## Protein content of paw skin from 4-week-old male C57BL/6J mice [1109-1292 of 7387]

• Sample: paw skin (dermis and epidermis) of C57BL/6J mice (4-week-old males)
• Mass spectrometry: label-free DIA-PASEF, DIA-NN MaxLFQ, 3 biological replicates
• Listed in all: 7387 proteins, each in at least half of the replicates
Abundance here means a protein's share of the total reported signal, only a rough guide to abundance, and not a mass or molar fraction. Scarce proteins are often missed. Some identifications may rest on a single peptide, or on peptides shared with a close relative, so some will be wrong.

1109. Mast cell protease 3 (Mcpt3) [P21843]; 130 ppm
1110. Interferon-induced transmembrane protein 2 (Ifitm2/Ifitm3) [Q99J93]; 130 ppm
1111. Dihydropteridine reductase (Qdpr) [Q8BVI4]; 130 ppm
1112. Vesicle-associated membrane protein 8 (Vamp8) [O70404]; 130 ppm
1113. Signal peptidase complex catalytic subunit SEC11A (Sec11a) [Q9R0P6]; 130 ppm
1114. Xaa-Pro dipeptidase (Pepd) [Q11136]; 130 ppm
1115. Proteasome activator complex subunit 1 (Psme1) [P97371]; 130 ppm
1116. Sorting nexin-6 (Snx6) [Q6P8X1]; 130 ppm
1117. 182 kDa tankyrase-1-binding protein (Tnks1bp1) [P58871]; 130 ppm
1118. PDZ and LIM domain protein 2 (Pdlim2) [Q8R1G6]; 130 ppm
1119. Caprin-1 (Caprin1) [Q60865]; 130 ppm
1120. Amino acid transporter heavy chain SLC3A2 (Slc3a2) [P10852]; 130 ppm
1121. NSFL1 cofactor p47 (Nsfl1c) [Q9CZ44]; 130 ppm
1122. Ran GTPase-activating protein 1 (Rangap1) [P46061]; 130 ppm
1123. Phosphoserine phosphatase (Psph) [Q99LS3]; 130 ppm
1124. Eukaryotic translation initiation factor 3 subunit H (Eif3h) [Q91WK2]; 130 ppm
1125. Importin-7 (Ipo7) [Q9EPL8]; 130 ppm
1126. PDZ and LIM domain protein 4 (Pdlim4) [P70271]; 130 ppm
1127. Guanine nucleotide-binding protein subunit alpha-11 (Gna11/Gna14/Gnaq) [P21278]; 130 ppm
1128. Charged multivesicular body protein 4b (Chmp4b) [Q9D8B3]; 130 ppm
1129. Protein diaphanous homolog 1 (Diaph1) [O08808]; 130 ppm
1130. GTPase KRas (Kras/Nras) [P32883]; 130 ppm
1131. Collagen alpha-1(II) chain (Col2a1) [P28481]; 130 ppm
1132. MICOS complex subunit Mic19 (Chchd3) [Q9CRB9]; 130 ppm
1133. Receptor expression-enhancing protein 5 (Reep5) [Q60870]; 130 ppm
1134. NAD(P)H dehydrogenase [quinone] 1 (Nqo1) [Q64669]; 130 ppm
1135. Ceruloplasmin (Cp) [Q61147]; 130 ppm
1136. Extended synaptotagmin-1 (Esyt1) [Q3U7R1]; 130 ppm
1137. Reticulocalbin-1 (Rcn1) [Q05186]; 130 ppm
1138. Beta-hexosaminidase subunit beta (Hexb) [P20060]; 130 ppm
1139. Charged multivesicular body protein 1a (Chmp1a) [Q921W0]; 130 ppm
1140. Thioredoxin-like protein 1 (Txnl1) [Q8CDN6]; 130 ppm
1141. Stromal membrane-associated protein 1 (Smap1) [Q91VZ6]; 130 ppm
1142. ADP-sugar pyrophosphatase (Nudt5) [Q9JKX6]; 130 ppm
1143. Eukaryotic translation initiation factor 1A (Eif1a/Eif1ax) [Q60872]; 130 ppm
1144. Eukaryotic translation initiation factor 5B (Eif5b) [Q05D44]; 130 ppm
1145. Complement component 1 Q subcomponent-binding protein, mitochondrial (C1qbp) [O35658]; 130 ppm
1146. Metastasis-associated protein MTA2 (Mta2) [Q9R190]; 130 ppm
1147. Laminin subunit alpha-3 (Lama3) [Q61789]; 130 ppm
1148. Mitotic checkpoint protein BUB3 (Bub3) [Q9WVA3]; 130 ppm
1149. D-beta-hydroxybutyrate dehydrogenase, mitochondrial (Bdh1) [Q80XN0]; 130 ppm
1150. NADH dehydrogenase [ubiquinone] flavoprotein 1, mitochondrial (Ndufv1) [Q91YT0]; 130 ppm
1151. Complement factor B (Cfb) [P04186]; 130 ppm
1152. Myeloid-derived growth factor (Mydgf) [Q9CPT4]; 130 ppm
1153. U6 snRNA-associated Sm-like protein LSm8 (Lsm8) [Q6ZWM4]; 130 ppm
1154. Myosin-14 (Myh14) [Q6URW6]; 130 ppm
1155. Tryptophan--tRNA ligase, cytoplasmic (Wars1) [P32921]; 130 ppm
1156. Plasma kallikrein (Klkb1) [P26262]; 130 ppm
1157. Ribosomal L1 domain-containing protein 1 (Rsl1d1) [Q8BVY0]; 130 ppm
1158. Carbonic anhydrase 13 (Ca13) [Q9D6N1]; 130 ppm
1159. General vesicular transport factor p115 (Uso1) [Q9Z1Z0]; 130 ppm
1160. Prenylcysteine oxidase 1 (Pcyox1) [Q9CQF9]; 130 ppm
1161. DNA topoisomerase 2-beta (Top2b) [Q64511]; 130 ppm
1162. Ubiquitin-conjugating enzyme E2 K (Ube2k) [P61087]; 130 ppm
1163. Coatomer subunit gamma-2 (Copg2) [Q9QXK3]; 130 ppm
1164. Nucleosome assembly protein 1-like 4 (Nap1l4) [Q78ZA7]; 130 ppm
1165. Short-chain specific acyl-CoA dehydrogenase, mitochondrial (Acads) [Q07417]; 130 ppm
1166. L-threonine 3-dehydrogenase, mitochondrial (Tdh) [Q8K3F7]; 130 ppm
1167. Phosphoglucomutase-1 (Pgm1) [Q9D0F9]; 130 ppm
1168. 26S proteasome non-ATPase regulatory subunit 8 (Psmd8) [Q9CX56]; 130 ppm
1169. Ras suppressor protein 1 (Rsu1) [Q01730]; 130 ppm
1170. Protein PRRC1 (Prrc1) [Q3UPH1]; 130 ppm
1171. Junctional adhesion molecule C (Jam3) [Q9D8B7]; 120 ppm
1172. Tubulin-folding cofactor B (Tbcb) [Q9D1E6]; 120 ppm
1173. ATP-binding cassette sub-family F member 2 (Abcf2) [Q99LE6]; 120 ppm
1174. Nuclear transport factor 2 (Nutf2) [P61971]; 120 ppm
1175. 26S proteasome non-ATPase regulatory subunit 4 (Psmd4) [O35226]; 120 ppm
1176. RuvB-like 2 (Ruvbl2) [Q9WTM5]; 120 ppm
1177. Coronin-1A (Coro1a) [O89053]; 120 ppm
1178. Sorting nexin-3 (Snx3) [O70492]; 120 ppm
1179. Retinol-binding protein 2 (Rbp2) [Q08652]; 120 ppm
1180. 26S proteasome non-ATPase regulatory subunit 5 (Psmd5) [Q8BJY1]; 120 ppm
1181. Tubulin beta-6 chain (Tubb6) [Q922F4]; 120 ppm
1182. Tuftelin (Tuft1) [O08970]; 120 ppm
1183. Aldehyde oxidase 4 (Aox4) [Q3TYQ9]; 120 ppm
1184. Eukaryotic translation initiation factor 3 subunit M (Eif3m) [Q99JX4]; 120 ppm
1185. Gamma-synuclein (Sncg) [Q9Z0F7]; 120 ppm
1186. Programmed cell death protein 6 (Pdcd6) [P12815]; 120 ppm
1187. Wdr61; 120 ppm
1188. Alpha-actinin-2 (Actn2/Actn4) [Q9JI91]; 120 ppm
1189. Programmed cell death protein 4 (Pdcd4) [Q61823]; 120 ppm
1190. Long-chain fatty acid transport protein 4 (Slc27a4) [Q91VE0]; 120 ppm
1191. NADH dehydrogenase [ubiquinone] iron-sulfur protein 2, mitochondrial (Ndufs2) [Q91WD5]; 120 ppm
1192. Myosin light chain kinase, smooth muscle (Mylk) [Q6PDN3]; 120 ppm
1193. Proteasome subunit beta type-3 (Psmb3) [Q9R1P1]; 120 ppm
1194. Serine hydroxymethyltransferase, cytosolic (Shmt1) [P50431]; 120 ppm
1195. ATP-dependent (S)-NAD(P)H-hydrate dehydratase (Naxd) [Q9CZ42]; 120 ppm
1196. Phosphopentomutase (Pgm2) [Q7TSV4]; 120 ppm
1197. Tyrosine--tRNA ligase, cytoplasmic (Yars1) [Q91WQ3]; 120 ppm
1198. AP-2 complex subunit alpha-2 (Ap2a2) [P17427]; 120 ppm
1199. U2 small nuclear ribonucleoprotein A' (Snrpa1) [P57784]; 120 ppm
1200. V-type proton ATPase subunit G 1 (Atp6v1g1) [Q9CR51]; 120 ppm
1201. Eukaryotic translation initiation factor 4B (Eif4b) [Q8BGD9]; 120 ppm
1202. Prosaposin (Psap) [Q61207]; 120 ppm
1203. 6-phosphogluconolactonase (Pgls) [Q9CQ60]; 120 ppm
1204. Casein kinase II subunit beta (Csnk2b) [P67871]; 120 ppm
1205. Gamma-adducin (Add3) [Q9QYB5]; 120 ppm
1206. Protein transport protein Sec23A (Sec23a) [Q01405]; 120 ppm
1207. Guanine nucleotide-binding protein G(I)/G(S)/G(T) subunit beta-2 (Gnb2/Gnb4) [P62880]; 120 ppm
1208. Protein FAM50A (Fam50a) [Q9WV03]; 120 ppm
1209. Calcyclin-binding protein (Cacybp) [Q9CXW3]; 120 ppm
1210. Creatine kinase M-type (Ckm) [P07310]; 120 ppm
1211. Retinol dehydrogenase 11 (Rdh11) [Q9QYF1]; 120 ppm
1212. Transmembrane protease serine 11E (Tmprss11e) [Q5S248]; 120 ppm
1213. L-lactate dehydrogenase B chain (Ldhb) [P16125]; 120 ppm
1214. Atlastin-3 (Atl3) [Q91YH5]; 120 ppm
1215. Splicing factor 3A subunit 3 (Sf3a3) [Q9D554]; 120 ppm
1216. Heparin cofactor 2 (Serpind1) [P49182]; 120 ppm
1217. Macf1; 120 ppm
1218. Serpin B8 (Serpinb8) [O08800]; 120 ppm
1219. Transmembrane emp24 domain-containing protein 5 (Tmed5) [Q9CXE7]; 120 ppm
1220. Protein disulfide-isomerase TMX3 (Tmx3) [Q8BXZ1]; 120 ppm
1221. 5-oxoprolinase (Oplah) [Q8K010]; 120 ppm
1222. Fam25c; 120 ppm
1223. Slc9a3r1; 120 ppm
1224. SUMO-conjugating enzyme UBC9 (Ube2i) [P63280]; 120 ppm
1225. Lipoma-preferred partner homolog (Lpp) [Q8BFW7]; 120 ppm
1226. S-adenosylhomocysteine hydrolase-like protein 1 (Ahcyl1/Ahcyl2) [Q80SW1]; 120 ppm
1227. BUB3-interacting and GLEBS motif-containing protein ZNF207 (Znf207) [Q9JMD0]; 120 ppm
1228. BTB/POZ domain-containing protein KCTD12 (Kctd12) [Q6WVG3]; 120 ppm
1229. ATP-binding cassette sub-family F member 1 (Abcf1) [Q6P542]; 120 ppm
1230. 4-trimethylaminobutyraldehyde dehydrogenase (Aldh9a1) [Q9JLJ2]; 120 ppm
1231. Copine-3 (Cpne3) [Q8BT60]; 120 ppm
1232. Chymase (Cma1) [P21844]; 120 ppm
1233. Oxysterol-binding protein-related protein 1 (Osbpl1a) [Q91XL9]; 120 ppm
1234. Protein unc-45 homolog A (Unc45a) [Q99KD5]; 120 ppm
1235. Tissue factor (F3) [P20352]; 120 ppm
1236. Solute carrier family 12 member 2 (Slc12a2) [P55012]; 120 ppm
1237. Vacuolar protein sorting-associated protein 4B (Vps4b) [P46467]; 120 ppm
1238. Cellular retinoic acid-binding protein 1 (Crabp1) [P62965]; 120 ppm
1239. S-adenosylmethionine synthase isoform type-2 (Mat2a) [Q3THS6]; 120 ppm
1240. Thioredoxin-dependent peroxide reductase, mitochondrial (Prdx3) [P20108]; 120 ppm
1241. Septin-9 (Septin9) [Q80UG5]; 120 ppm
1242. Toll-interacting protein (Tollip) [Q9QZ06]; 120 ppm
1243. Transmembrane 9 superfamily member 2 (Tm9sf2) [P58021]; 120 ppm
1244. Prostaglandin reductase 1 (Ptgr1) [Q91YR9]; 120 ppm
1245. Chloride intracellular channel protein 4 (Clic4) [Q9QYB1]; 120 ppm
1246. Long-chain-fatty-acid--CoA ligase 5 (Acsl5) [Q8JZR0]; 120 ppm
1247. SEC23-interacting protein (Sec23ip) [Q6NZC7]; 120 ppm
1248. Endophilin-A2 (Sh3gl1/Sh3gl2) [Q62419]; 120 ppm
1249. Dynamin-1-like protein (Dnm1l) [Q8K1M6]; 120 ppm
1250. DNA replication licensing factor MCM3 (Mcm3) [P25206]; 120 ppm
1251. Thyroid hormone receptor-associated protein 3 (Thrap3) [Q569Z6]; 120 ppm
1252. Ubiquitin carboxyl-terminal hydrolase isozyme L1 (Uchl1) [Q9R0P9]; 120 ppm
1253. Synaptobrevin homolog YKT6 (Ykt6) [Q9CQW1]; 120 ppm
1254. Chromobox protein homolog 3 (Cbx3) [P23198]; 120 ppm
1255. Protein canopy homolog 2 (Cnpy2) [Q9QXT0]; 120 ppm
1256. Protein S100-A11 (S100a11) [P50543]; 120 ppm
1257. NADH dehydrogenase [ubiquinone] 1 beta subcomplex subunit 11, mitochondrial (Ndufb11) [O09111]; 120 ppm
1258. NADH dehydrogenase [ubiquinone] 1 beta subcomplex subunit 5, mitochondrial (Ndufb5) [Q9CQH3]; 110 ppm
1259. Dystonin (Dst) [Q91ZU6]; 110 ppm
1260. Serrate RNA effector molecule homolog (Srrt) [Q99MR6]; 110 ppm
1261. SUN domain-containing protein 2 (Sun2) [Q8BJS4]; 110 ppm
1262. Pyruvate carboxylase, mitochondrial (Pc) [Q05920]; 110 ppm
1263. Splicing factor 3B subunit 1 (Sf3b1) [Q99NB9]; 110 ppm
1264. Small glutamine-rich tetratricopeptide repeat-containing protein alpha (Sgta) [Q8BJU0]; 110 ppm
1265. 26S proteasome non-ATPase regulatory subunit 9 (Psmd9) [Q9CR00]; 110 ppm
1266. Farnesyl pyrophosphate synthase (Fdps) [Q920E5]; 110 ppm
1267. Sepiapterin reductase (Spr) [Q64105]; 110 ppm
1268. Presenilin-1 (Psen1/Psen2) [P49769]; 110 ppm
1269. Prominin-2 (Prom2) [Q3UUY6]; 110 ppm
1270. Myocilin (Myoc) [O70624]; 110 ppm
1271. Transcription elongation factor A protein 1 (Tcea1) [P10711]; 110 ppm
1272. Serine/threonine-protein phosphatase 2A 55 kDa regulatory subunit B alpha isoform (Ppp2r2a) [Q6P1F6]; 110 ppm
1273. Inosine-5'-monophosphate dehydrogenase 2 (Impdh2) [P24547]; 110 ppm
1274. Protein mago nashi homolog (Magoh) [P61327]; 110 ppm
1275. Clathrin interactor 1 (Clint1) [Q99KN9]; 110 ppm
1276. Barrier-to-autointegration factor (Banf1) [O54962]; 110 ppm
1277. Keratin, type I cuticular Ha5 (Krt35) [Q497I4]; 110 ppm
1278. Vesicular integral-membrane protein VIP36 (Lman2) [Q9DBH5]; 110 ppm
1279. CAP-Gly domain-containing linker protein 1 (Clip1) [Q922J3]; 110 ppm
1280. Matrin-3 (Matr3) [Q8K310]; 110 ppm
1281. Septin-5 (Septin5) [Q9Z2Q6]; 110 ppm
1282. Protein NipSnap homolog 2 (Nipsnap2) [O55126]; 110 ppm
1283. Phenylalanine--tRNA ligase beta subunit (Farsb) [Q9WUA2]; 110 ppm
1284. Malignant T-cell-amplified sequence 1 (Mcts1) [Q9DB27]; 110 ppm
1285. Collagen alpha-1(XVIII) chain (Col18a1) [P39061]; 110 ppm
1286. Cytochrome c1, heme protein, mitochondrial (Cyc1) [Q9D0M3]; 110 ppm
1287. COP9 signalosome complex subunit 4 (Cops4) [O88544]; 110 ppm
1288. Eukaryotic translation initiation factor 2A (Eif2a) [Q8BJW6]; 110 ppm
1289. Protein S100-A10 (S100a10) [P08207]; 110 ppm
1290. BAG family molecular chaperone regulator 3 (Bag3) [Q9JLV1]; 110 ppm
1291. Chromodomain-helicase-DNA-binding protein 4 (Chd4) [Q6PDQ2]; 110 ppm
1292. Regulator of chromosome condensation (Rcc1) [Q8VE37]; 110 ppm